Title: CELE_F08G12.2, U5 small nuclear ribonucleoprotein 40 kDa protein, Caenorhabditis elegans

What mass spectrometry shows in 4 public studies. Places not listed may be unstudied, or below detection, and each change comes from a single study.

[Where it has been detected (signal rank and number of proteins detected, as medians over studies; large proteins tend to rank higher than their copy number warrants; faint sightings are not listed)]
larva | #1600 of 3300 (1 study)
dauer larva | #1700 of 3100 (1 study)
whole body | #3100 of 5100 (3 studies, 2900 to 3100)